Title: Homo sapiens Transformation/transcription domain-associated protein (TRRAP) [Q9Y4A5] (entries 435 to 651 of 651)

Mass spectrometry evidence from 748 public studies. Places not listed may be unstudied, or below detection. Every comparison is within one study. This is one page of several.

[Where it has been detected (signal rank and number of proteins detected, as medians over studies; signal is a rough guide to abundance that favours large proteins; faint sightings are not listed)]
• iPSC-derived astrocytes [no. 3900 of 6800 (4 studies, 1900 to 4200)]
• head and neck squamous cell carcinoma tumor [no. 4500 of 9200 (1 study)]
• bone marrow mesenchymal stromal cells [no. 3600 of 5800 (1 study)]
• pancreas [no. 3800 of 6300 (2 studies, 3600 to 3900)]
• pericytes [no. 3800 of 6500 (1 study)]
• differentiated neural progenitor cells [no. 3700 of 5900 (1 study)]
• THP-1 macrophages [no. 3600 of 5500 (5 studies, 540 to 3700)]
• lung tumor [no. 3700 of 5800 (2 studies, 3200 to 4200)]
• DU145 cells [no. 3700 of 6000 (1 study)]
• leukemic stem/progenitor cells [no. 4300 of 7800 (1 study)]
• mobilized peripheral blood CD34+ cells [no. 4400 of 8300 (1 study)]
• synovial fibroblasts [no. 3800 of 6000 (1 study)]
• NCI-H1975 cells [no. 4400 of 7900 (1 study)]
• choroid plexus organoids [no. 3900 of 6300 (1 study)]
• PANC-1 cells [no. 4200 of 7200 (4 studies, 1800 to 4500)]
• LX-2 cells [no. 4200 of 7300 (2 studies, 3700 to 4800)]
• SK-MEL-147 cells [no. 4400 of 8000 (1 study)]
• VL-17A cells [no. 3900 of 6100 (1 study)]
• colon [no. 3800 of 5600 (2 studies, 2800 to 4800)]
• umbilical vein endothelial cells [no. 4100 of 6500 (1 study)]
• pancreatic neuroendocrine neoplasm [no. 4200 of 7000 (1 study)]
• telencephalic organoids [no. 3900 of 5900 (1 study)]
• astrocytes (Homo sapiens with Human immunodeficiency virus 1 with Severe acute respiratory syndrome coronavirus 2) [no. 3800 of 5600 (1 study)]
• astrocytes [no. 3900 of 5600 (1 study)]
• astrocytes (Homo sapiens with Severe acute respiratory syndrome coronavirus 2) [no. 3900 of 5600 (1 study)]
• LPS141 cells [no. 4200 of 6600 (1 study)]
• glioblastoma cells [no. 4400 of 7200 (3 studies, 1200 to 5200)]
• prefrontal cortex [no. 4900 of 8500 (1 study)]
• pericytes (Homo sapiens with Severe acute respiratory syndrome coronavirus 2) [no. 4300 of 6500 (1 study)]
• pericytes (Homo sapiens with Human immunodeficiency virus 1 with Severe acute respiratory syndrome coronavirus 2) [no. 4300 of 6500 (1 study)]
• BLM cells [no. 4700 of 7700 (1 study)]
• NCI-H2030 cells [no. 4900 of 7900 (1 study)]
• cholangiocytes [no. 4800 of 7500 (1 study)]
• articular chondrocytes [no. 4700 of 7200 (1 study)]
• liver metastasis [no. 4700 of 7000 (1 study)]
• prostate cancer organoids [no. 4800 of 7100 (1 study)]
• transplanted colon organoids [no. 4700 of 6700 (1 study)]
• IMR-90 cells [no. 5100 of 7500 (1 study)]

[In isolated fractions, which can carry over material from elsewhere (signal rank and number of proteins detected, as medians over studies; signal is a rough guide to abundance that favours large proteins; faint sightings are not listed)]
• RPE1 cells, chromatin [no. 97 of 4600 (1 study)]
• Huh7 cells, nucleus [no. 120 of 4200 (1 study)]
• metastatic melanoma tissue, extracellular vesicles [no. 230 of 6000 (1 study)]
• HEK293 cells, chromatin [no. 240 of 4500 (1 study)]
• fibroblasts, nucleus [no. 320 of 6600 (1 study)]
• fibroblasts, nucleus (Homo sapiens with Murine respirovirus) [no. 330 of 6600 (1 study)]
• HCT116 cells, nucleus [no. 270 of 3500 (3 studies, 170 to 810)]
• REH cells, nucleus [no. 200 of 1400 (1 study)]
• PC-3 cells, extracellular vesicles [no. 510 of 3600 (1 study)]
• KBM-7 cells, chromatin [no. 490 of 3200 (1 study)]
• K562 cells, NP-40-soluble fraction [no. 660 of 5400 (1 study)]
• HAP1 cells, nucleus [no. 500 of 2400 (1 study)]
• LNCaP cells, extracellular vesicles [no. 700 of 3800 (1 study)]
• U2OS cells, microtubule-enriched residue [no. 610 of 2800 (1 study)]
• MDA-MB-231 cells, mitochondria [no. 590 of 2100 (1 study)]
• fetal cortex cerebroids, insoluble extracellular matrix fraction [no. 730 of 2500 (1 study)]
• HEK293 cells, polysome fractions 9-10 [no. 790 of 2900 (1 study)]
• pancreatic cancer cell lines, nucleus [no. 790 of 2800 (1 study)]
• HEK293F cells, nucleus [no. 1100 of 5100 (1 study)]
• HEK293T cells, microsomes [no. 1300 of 6400 (1 study)]
• fibroblasts, organelles [no. 1500 of 6700 (1 study)]
• glioblastoma cells, mitochondria-associated membranes [no. 1700 of 7500 (1 study)]
• LAPC-4 cells, extracellular vesicles [no. 1600 of 5600 (1 study)]
• naive pluripotent stem cells, chromatin [no. 1700 of 5600 (1 study)]
• fibroblasts, organelles (Homo sapiens with Murine respirovirus) [no. 1900 of 6700 (1 study)]

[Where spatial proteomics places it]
• nucleus [NCI-H1568 cells, NCI-H1975 cells, NCI-H2009 cells, NCI-H727 cells, Flp-In 293 cells, SGBS preadipocytes, THP-1 cells, HCT116 cells]
• chromatin [U2OS cells, CFBE41o- cells, A549 cells]

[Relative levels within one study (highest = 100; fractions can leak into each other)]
• Kupffer cells 100, liver sinusoidal endothelial cells 49, hepatic stellate cells 19, hepatocytes 15
• embryoid bodies 100, induced pluripotent stem cells 73, foreskin fibroblasts 51
• ML-2 cells 100, RS4;11 cells 94, HL-60 cells 90, THP-1 cells 85, down to KG-1a cells 49
• induced pluripotent stem cells 100, iPSC-derived endothelial cells 22, HUVEC 16
• AsPC-1 cells 100, Panc 10.05 cells 40, HPAC cells 38, PANC-1 cells 36, down to SW1990 cells 22
• fractions of neural stem cells: nucleus 100, whole 48, cytosol 37
• MDA-MB-231 cells mitochondria 100, T47D cells mitochondria 27, MCF-12F cells mitochondria 26
• fractions of HEK293T cells: microsomes 100, whole 78, REEP5-positive ER membrane vesicles 53

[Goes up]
• 22Rv1 prostate cancer cells vs benign RWPE-1 cells, both in MEM — human 22Rv1 prostate cancer cells vs human RWPE-1 benign prostate epithelial cells — 1.6× (n=3)
• colon tumour vs non-tumour mucosa — extracellular vesicles isolated from the interstitium of human colon tissue — 3.4× (n=10)
• embryoid bodies vs iPSCs — embryoid bodies differentiated from human hi12 iPSCs vs human hi12 induced pluripotent stem cells — 1.3× (n=3)
• HNF4A DNA-binding domain deletion vs wild type, at day 16 — immature hepatocytes (day 16 of differentiation) derived from human embryonic stem cells — quantified only in Day 16 DBD mutant (n=4)
• HCMV infection (72 h) vs mock, in wild-type cells — human HFF-1 foreskin fibroblasts — 1.8× (n=4)
• iPSC 201B7 vs parental dermal fibroblasts — human induced pluripotent stem cells 201B7 vs human dermal fibroblasts HDF1388 in culture — 2.3× (n=3)
• day 3 of neuronal differentiation vs undifferentiated iPSCs — human KOLF2.1J iPSCs differentiated into neurons in culture — 1.7× (n=5)
• day 7 of neuronal differentiation vs undifferentiated iPSCs — human KOLF2.1J iPSCs differentiated into neurons in culture — 1.7× (n=5)
• day 5 vs day 0 of doxycycline-induced NGN3 differentiation — human NGN3-inducible iPSC-derived neurons (NGN3m line) differentiated in culture — 1.6× (n=3)
• HSV-1 (MOI 1, 5 days) vs mock infection — human iPSC-derived (KOLF2.1J) neurons differentiated for 21 days — 1.5× (n=3)
• hepatocellular carcinoma tumor vs adjacent non-tumor tissue — liver tissue from patients with hepatocellular carcinoma — 2.7× (n=124)
• 10 nM crenolanib plus 50 nM HPI-1 vs DMSO control — extracellular vesicles secreted by human MOLM-14 acute myeloid leukemia cells — 1.4× (n=3)
• day 10 vs day 1 of differentiation, without IGF1 — primary human myotubes differentiated in culture from skeletal muscle myoblasts in serum-free medium — 2.7× (n=4)
• day 10 vs day 1 of differentiation, with IGF1 — primary human myotubes differentiated in culture from skeletal muscle myoblasts in serum-free medium — 2.6× (n=4)
• SARS-CoV-2 infection (72 h) vs mock infection — primary human nasal epithelial cells differentiated at air-liquid interface — 2.6× (n=6)
• day 18 vs day 0 of neuronal induction, 3D culture — human ReNcell neural stem cells differentiated into neurons — 1.3× (n=2)
• MVA infection (12 h) vs mock-infected (12 h) — PMA-differentiated human THP-1 macrophages — 1.4× (n=2)

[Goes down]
• dexamethasone (1 µM, 48 h) vs untreated — human A549 lung adenocarcinoma cells — 1.7× (n=4)
• EBV infection (4 days) vs uninfected — primary B cells isolated from human peripheral blood and cultured — 1.6× (n=3)
• EBV infection (7 days) vs uninfected — primary B cells isolated from human peripheral blood and cultured — 1.7× (n=3)
• EBV infection (14 days) vs uninfected — primary B cells isolated from human peripheral blood and cultured — 1.7× (n=3)
• EBV infection (28 days) vs uninfected — primary B cells isolated from human peripheral blood and cultured — 1.8× (n=3)
• 24 h after induction vs uninduced, both DMSO vehicle — chromatin fraction of human BLaER1 cells — 1.7× (n=3)
• 17-AAG vs DMSO, in CHIP knockout cells — human cultured cell line — 2× (n=3)
• LYSET knockout vs wild type — lysosomes purified from human HEK293T cells — 2.6× (n=3)
• PSTK knockout vs wild type, both treated with BSO — human HT-1080 cells — 1.6× (n=5)
• 25 µM mitragynine (24 h) vs DMSO vehicle — human HT-29 colorectal adenocarcinoma cells — 1.6× (n=5)
• 50 µM mitragynine (24 h) vs DMSO vehicle — human HT-29 colorectal adenocarcinoma cells — 1.5× (n=5)
• Zika virus infection vs mock, in empty-vector control cells — human Huh7.5 hepatoma cells transduced with lentivirus — 1.8× (n=4)
• Inflachromene (5 days) vs untreated — proliferative early-passage human IMR90 lung fibroblasts — 1.7× (n=3)
• DMAG-17 (3 days) vs untreated — proliferative early-passage human IMR90 lung fibroblasts — 1.7× (n=3)
• induced hepatocytes vs iPSCs, both control — induced hepatocytes differentiated from human iPSCs in culture vs human induced pluripotent stem cells — 2.3× (n=5)
• Crohn's disease vs healthy control — intestinal biopsies (ileum or colon) from newly diagnosed, treatment-naive patients and healthy controls — 1.5× (n=67)
• day 60 vs day 5 of maturation, cTnC D65A mutant — human iPSC-derived cardiomyocytes — 2.4× (n=3)
• iPSC-derived endothelial cells (day 21) vs undifferentiated iPSCs — human iPSC-derived endothelial cells vs human induced pluripotent stem cells — 3.6× (n=3)
• day 4 of differentiation vs day 0 iPSCs — human Ff-I01 iPSCs differentiated into hepatocyte-like cells in 2D culture — 1.5× (n=2)
• day 17 of differentiation vs day 0 iPSCs — human Ff-I01 iPSCs differentiated into hepatocyte-like cells in 2D culture — 1.5× (n=2)
• day 21 of differentiation vs day 0 iPSCs — human Ff-I01 iPSCs differentiated into hepatocyte-like cells in 2D culture — 1.9× (n=3)
• 10 nM R1881 vs ethanol vehicle — human LNCaP cells grown in charcoal-stripped serum medium — 1.6× (n=3)
• STARD7 shRNA knockdown vs control shRNA — human MCF7 breast cancer cells — 1.6× (n=3)
• palbociclib (7 days) vs DMSO, in serum-containing medium — human MDA-MB-231 breast cancer cells — 1.5× (n=2)
• palbociclib (7 days) vs DMSO, serum-free medium for the last 24 h — human MDA-MB-231 breast cancer cells — 1.4× (n=3)
• day 18 vs day 0 of neuronal induction, 2D culture — human ReNcell neural stem cells differentiated into neurons — 1.5× (n=2)
• differentiation for 10 days vs undifferentiated, wild type — human SH-SY5Y neuroblastoma cells — 1.7× (n=3)
• aging vs control — human WI-38 fibroblast cells — 2×

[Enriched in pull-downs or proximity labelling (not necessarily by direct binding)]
• ARNTL pull-down vs IgG, enzalutamide-resistant 42D cells — RIME pull-downs from human 42D enzalutamide-resistant prostate cancer cells — quantified only in ARNTL 42D (n=4)
• RAF1 catalytic domain-TurboID vs GFP-TurboID, both in full medium — streptavidin pull-downs of biotinylated proteins from human cells with doxycycline-inducible TurboID fusions — 2.2× (n=3)
• RAF1 catalytic domain-TurboID vs GFP-TurboID, both amino acid starved for 30 min — streptavidin pull-downs of biotinylated proteins from human cells with doxycycline-inducible TurboID fusions — 2× (n=3)
• APEX2-ILK induced vs not induced — streptavidin pull-downs of BN2-labeled proteins from human cells with doxycycline-inducible APEX2-ILK — 2.5× (n=3)
• BirA*-GR pull-down vs BirA* alone, both with dexamethasone — BioID streptavidin pull-downs of BirA*-GR from human Flp-In T-REx 293 cells vs streptavidin pull-downs of BirA* control from human Flp-In T-REx 293 cells — 15× (n=2)
• base-edited endogenous p53-BirA* fusion vs uncut T2A-BirA* cells (no guide RNA) — streptavidin pull-downs from human HCT116 cells — 16× (n=3)
• SH-SZT2 pull-down (starved) vs SH-GFP pull-down — anti-Strep pull-downs from human HEK293 Flp-In T-REx cells inducibly expressing SH-tagged bait — quantified only in SZT2 starved (n=6)
• EPOP L40A pull-down vs GFP alone — anti-FLAG pull-downs from human HEK293 cells stably expressing FLAG-HA-EPOP vs anti-FLAG pull-downs from human HEK293 cells stably expressing FLAG-HA-GFP — 2.7× (n=4)
• anti-CCT3 IP vs mock IgG IP, nuclear fraction — pull-downs from the nuclear fraction of DSP-crosslinked human HEK293-F cells — quantified only in nucleus CCT3 (n=4)
• active ARL5A (Q70L) bait vs BioID2 alone — NeutrAvidin pull-downs of biotinylated proteins from human HEK293T cells expressing mitochondria-targeted BioID2 fusions — 3.2× (n=3)
• ZBTB11-GFP pull-down vs GFP alone — anti-GFP chromatin pull-downs from human HEK293T cells with doxycycline-induced GFP-tagged protein — quantified only in ZBTB11-GFP (n=2)
• ZBTB7A-GFP pull-down vs GFP alone — anti-GFP chromatin pull-downs from human HEK293T cells with doxycycline-induced GFP-tagged protein — quantified only in ZBTB7A-GFP (n=2)
• GFP-TRIB3 pull-down vs GFP alone — anti-GFP pull-downs from human HEK293T cells transiently expressing GFP-fusion proteins — quantified only in TRIB3 WT (n=3)
• GFP-TRIB3 N-terminal deletion pull-down vs GFP alone — anti-GFP pull-downs from human HEK293T cells transiently expressing GFP-fusion proteins — quantified only in TRIB3 dN (n=3)
• FAM134B BiCAP pull-down vs control vector pull-down — anti-GFP BiCAP pull-downs from human HEK293T cells co-expressing V1 and V2 constructs — 2.2× (n=3)
• FAM134B BiCAP pull-down vs control vector pull-down, both with Torin 1 — anti-GFP BiCAP pull-downs from human HEK293T cells co-expressing V1 and V2 constructs — 3.6× (n=3)
• ZNF746 miniTurbo pull-down (DMSO) vs NLS-miniTurbo control — streptavidin pull-downs of biotinylated proteins from human HEK293T cells expressing miniTurbo fusions — quantified only in ZNF746 DMSO (n=3)
• APEX2-lamin A fusion vs free APEX2 — streptavidin pull-downs of biotinylated proteins from live human HEK293T cells expressing APEX2 constructs — 2.9× (n=4)
• MCP-HSF1-VIRF2 pull-down vs unfused MCP pull-down — anti-FLAG pull-downs from human HEK293T cells expressing dCas9 and a CXCR4-targeting gRNA — quantified only in HSF1-VIRF2 (n=4)
• MCP-VIRF2-HSF1 pull-down vs unfused MCP pull-down — anti-FLAG pull-downs from human HEK293T cells expressing dCas9 and a CXCR4-targeting gRNA — quantified only in VIRF2-HSF1 (n=4)
• MCP-MLLx3-HSF1 pull-down vs unfused MCP pull-down — anti-FLAG pull-downs from human HEK293T cells expressing dCas9 and a CXCR4-targeting gRNA — quantified only in MLLx3-HSF1 (n=4)
• MCP-HSF1-BEL1 pull-down vs unfused MCP pull-down — anti-FLAG pull-downs from human HEK293T cells expressing dCas9 and a CXCR4-targeting gRNA — quantified only in HSF1-BEL1 (n=4); this study has 4 more such comparisons
• VPS72 antibody IP vs GFP antibody IP — native mononucleosome chromatin immunoprecipitates from human HEK293T cells — 110× (n=2)
• MYB ChIP vs IgG ChIP, both DMSO-treated — ChIP pull-downs of crosslinked chromatin from human Jurkat cells — 7× (n=4)
• MYB ChIP vs IgG ChIP, both dTAG-treated — ChIP pull-downs of crosslinked chromatin from human Jurkat cells — 2.9× (n=4)
• AS25 monobody pull-down vs HA4 Y87A control monobody pull-down — streptavidin pull-downs with biotinylated monobodies from human K562 cell lysate — 11× (n=3)
• IRF9-TurboID vs TurboID-GFP, both with IFN-α2 for 20 min — streptavidin pull-downs of biotinylated proteins from human MRC-5/hTERT lung fibroblasts expressing TurboID fusions — quantified only in IRF9 20 min (n=3)
• TurboID-TRIM52 pull-down vs TurboID-EGFP pull-down, both untreated — streptavidin pull-downs of biotinylated proteins from human RKO cells expressing TurboID-TRIM52 vs streptavidin pull-downs of biotinylated proteins from human RKO cells expressing TurboID-EGFP — 2.9× (n=3)
• CDK11 pull-down vs rabbit IgG, OTS964-treated cells — pull-downs from nuclear and chromatin lysates of human THP-1 cells — quantified only in CDK11 OTS964 (n=3)
• SUMO2/3 pull-down vs IgG control pull-down, vehicle-treated — RIME chromatin pull-downs from human VCaP cells — quantified only in SUMO DMSO vehicle (n=3)
• AR pull-down vs normal rabbit serum control pull-down, both with DHT for 2 h — RIME chromatin pull-downs from human VCaP cells — quantified only in AR DMSO DHT (n=3)

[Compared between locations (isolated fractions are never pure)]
• isolated cerebral vessels vs bulk cortical tissue — cortical brain tissue of healthy adult humans — 4.5× higher (n=4)
• nucleus vs cytoplasm in mock-infected cells — Homo sapiens cultured cells — 220× higher (n=4)
• exomeres vs extracellular vesicle pellet, 2D culture — conditioned medium of human DiFi colorectal cancer cells — 9× lower (n=3)
• supermeres vs extracellular vesicle pellet, 2D culture — conditioned medium of human DiFi colorectal cancer cells — quantified only in EV pellet 2D (n=3)
• fibroblasts vs iPSCs — Homo sapiens — 1.4× lower (n=3)
• foreskin fibroblasts vs H9 embryonic stem cells — Homo sapiens — 1.4× lower (n=3)
• foreskin fibroblasts vs HS980 embryonic stem cells — Homo sapiens — 1.4× lower (n=3)
• nuclear vs cytoplasmic fraction, mock-infected — Homo sapiens foreskin fibroblasts — 4.9× higher (n=3)
• nuclear fraction vs cytoplasmic fraction — Homo sapiens HEK293F cells — 13× higher (n=4)
• microsomes vs cell lysate — human HEK293T cells expressing cleavable epitope-tagged SEC61b — 1.3× higher (n=3)
• HUVECs vs iPSCs — Homo sapiens — 4.9× lower (n=3)
• CD44-negative GLAST-negative oligodendrocyte-like cells vs CD44-positive GLAST-positive astrocyte-like cells — sorted cells of the IDH1-mutant astrocytoma-derived line LGG275 after growth factor withdrawal — 1.7× higher (n=3)
• liver sinusoidal endothelial cells vs hepatocytes — Homo sapiens — 3.3× higher (n=3)
• nucleus vs whole cell input — human neural stem cells — 1.9× higher (n=4)
• nucleus vs cytosol — human neural stem cells — 2.4× higher (n=4)
• ductal organoids vs exocrine tissue — Homo sapiens — 3× higher (n=2)
• PC3 vs 22RV1 cells, both vehicle controls in full medium — Homo sapiens — 4.9× lower (n=2)
• RKO cells vs iPSCs — Homo sapiens — 1.3× higher (n=3)

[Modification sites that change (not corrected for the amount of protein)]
• K3558 acetylation (Q9Y4A5): HDAC3 knockout with catalytically inactive HDAC3 vs wild type — human HAP1 cells — 1.3× higher (n=3)
• S2051 phosphorylation (Q9Y4A5): HBSS starvation (1 h) vs fed DMEM — human A549 cells — 3.4× higher (n=6)
• S2051 phosphorylation (Q9Y4A5): SARS-CoV-2 infection (24 h) vs mock — human A549-ACE2 cells — 2.2× higher (n=3)
• S2051 phosphorylation (Q9Y4A5): 30 min anti-IgM stimulation vs unstimulated, both with DMSO solvent — human BL-2 Burkitt lymphoma cells — 1.8× higher (n=2)
• S2051 phosphorylation (Q9Y4A5): 10% serum (10 min) vs untreated — human BT-474 cells — 2× higher (n=4)
• S2051 phosphorylation (Q9Y4A5): 10% serum (10 min) vs untreated — human cardiac myocytes (HCM) in culture — 2.5× higher (n=4)
• S2051 phosphorylation (Q9Y4A5): 10% serum (10 min) vs untreated — human DLD-1 cells — 4× higher (n=4)
• S2051 phosphorylation (Q9Y4A5): 10% serum (10 min) vs untreated — human HaCaT cells — 12× higher (n=4)
• S2051 phosphorylation (Q9Y4A5): activation for 15 min vs unstimulated — human Jurkat T cells — 2.8× higher (n=3)
• S2051 phosphorylation (Q9Y4A5): 10% serum (10 min) vs untreated — human ML-1 cells — 2× higher (n=4)
• S2051 phosphorylation (Q9Y4A5): vvDD-IL2 vaccinia virus infection vs mock — human PANC-1 pancreatic carcinoma cells — 1.6× higher (n=4)
• S2051 phosphorylation (Q9Y4A5): USP7 inhibitor (2 h) vs untreated — human retinal pigment epithelial cells — 2× higher (n=3)
• S2051 phosphorylation (Q9Y4A5): USP7 inhibitor (4 h) vs untreated — human retinal pigment epithelial cells — 2.1× higher (n=2)
• S2051 phosphorylation (Q9Y4A5): okadaic acid vs untreated — human retinal pigment epithelial cells — 2.2× higher (n=3)
• S2051 phosphorylation (Q9Y4A5): DYRK1B-SFB overexpression (doxycycline, 36 h) vs DYRK1B control line — human RPE1 epithelial cells — 1.4× higher (n=2)
• S2051 phosphorylation (Q9Y4A5): additional 10% serum (10 min) vs untreated — human SU-DHL-4 cells — 1.9× higher (n=4)
• S2051 phosphorylation (Q9Y4A5): TNF (15 min) vs untreated — human U937 cells (control clones) — 4.1× higher (n=7)
• S2054 phosphorylation (Q9Y4A5): 30 min anti-IgM stimulation vs unstimulated, both with DMSO solvent — human BL-2 Burkitt lymphoma cells — 1.6× higher (n=2)
• S2054 phosphorylation (Q9Y4A5): USP7 inhibitor (2 h) vs untreated — human retinal pigment epithelial cells — 1.4× higher (n=3)
• S2054 phosphorylation (Q9Y4A5): USP7 inhibitor (4 h) vs untreated — human retinal pigment epithelial cells — 1.5× higher (n=2)
• S2054 phosphorylation (Q9Y4A5): okadaic acid vs untreated — human retinal pigment epithelial cells — 1.7× higher (n=3)
• S2077 phosphorylation (Q9Y4A5): HBSS starvation (1 h) vs fed DMEM — human A549 cells — 4.3× higher (n=6)
• S2077 phosphorylation (Q9Y4A5): 30 min anti-IgM stimulation vs unstimulated, both with DMSO solvent — human BL-2 Burkitt lymphoma cells — 1.5× higher (n=2)
• S2077 phosphorylation (Q9Y4A5): 10% serum (10 min) vs untreated — human BT-474 cells — 3.3× higher (n=4)
• S2077 phosphorylation (Q9Y4A5): 10% serum (10 min) vs untreated — human cardiac myocytes (HCM) in culture — 4× higher (n=4)
• S2077 phosphorylation (Q9Y4A5): 10% serum (10 min) vs untreated — human DLD-1 cells — 4.3× higher (n=4)
• S2077 phosphorylation (Q9Y4A5): MRTX1257 (72 h) vs DMSO — human NCI-H358 lung cancer cells — 2.4× lower (n=4)
• S2077 phosphorylation (Q9Y4A5): 10% serum (10 min) vs untreated — human HaCaT cells — 5.7× higher (n=4)
• S2077 phosphorylation (Q9Y4A5): Salmonella infection (30 min) vs uninfected — human HCT116 cells — 7× higher (n=3)
• S2077 phosphorylation (Q9Y4A5): Salmonella infection (2 h) vs uninfected — human HCT116 cells — 2.3× higher (n=3)
• S2077 phosphorylation (Q9Y4A5): Salmonella infection for 2 h vs 30 min — human HCT116 cells — 3× lower (n=3)
• S2077 phosphorylation (Q9Y4A5): activation for 15 min vs unstimulated — human Jurkat T cells — 1.9× higher (n=3)
• S2077 phosphorylation (Q9Y4A5): activation for 18 h vs unstimulated — human Jurkat T cells — 2.2× lower (n=3)
• S2077 phosphorylation (Q9Y4A5): 10% serum (10 min) vs untreated — human MIA PaCa-2 cells — 1.6× higher (n=4)
• S2077 phosphorylation (Q9Y4A5): 10% serum (10 min) vs untreated — human ML-1 cells — 3.6× higher (n=4)
• S2077 phosphorylation (Q9Y4A5): cisplatin for 24 h vs untreated, V5-CT45 cells — human OVCAR5 ovarian cancer cells — 1.6× lower (n=4)
• S2077 phosphorylation (Q9Y4A5): USP7 inhibitor (2 h) vs untreated — human retinal pigment epithelial cells — 1.9× higher (n=3)
• S2077 phosphorylation (Q9Y4A5): USP7 inhibitor (4 h) vs untreated — human retinal pigment epithelial cells — 2× higher (n=2)
• S2077 phosphorylation (Q9Y4A5): okadaic acid vs untreated — human retinal pigment epithelial cells — 2× higher (n=3)
• S2077 phosphorylation (Q9Y4A5): SCF (8 min) vs untreated — human skin-derived mast cells cultured from skin — 10× higher (n=3)
• S2077 phosphorylation (Q9Y4A5): SCF (30 min) vs untreated — human skin-derived mast cells cultured from skin — 10× higher (n=3)
• S2077 phosphorylation (Q9Y4A5): SCF (8 min) vs untreated — human skin-derived mast cells cultured from foreskin tissue — 10× higher (n=3)
• S2077 phosphorylation (Q9Y4A5): SCF (30 min) vs untreated — human skin-derived mast cells cultured from foreskin tissue — 10× higher (n=3)
• S2077 phosphorylation (Q9Y4A5): LB-100 (4 µM, 12 h) vs untreated — human SW-480 colorectal adenocarcinoma cells — 1.6× higher (n=4)
• S2083 phosphorylation (Q9Y4A5): USP7 inhibitor (2 h) vs untreated — human retinal pigment epithelial cells — 1.8× higher (n=3)
• S2083 phosphorylation (Q9Y4A5): USP7 inhibitor (4 h) vs untreated — human retinal pigment epithelial cells — 1.9× higher (n=2)
• S2083 phosphorylation (Q9Y4A5): okadaic acid vs untreated — human retinal pigment epithelial cells — 2.1× higher (n=3)
• S2530 phosphorylation (Q9Y4A5): 10% serum (10 min) vs untreated — human HaCaT cells — 14× higher (n=4)
• S2552 phosphorylation (Q9Y4A5): 1 day vs 0 min of differentiation — human pluripotent stem cells differentiating into cerebral organoids — 1.7× higher (n=4)
• S2552 phosphorylation (Q9Y4A5): 4 days vs 0 min of differentiation — human pluripotent stem cells differentiating into cerebral organoids — 1.6× higher (n=4)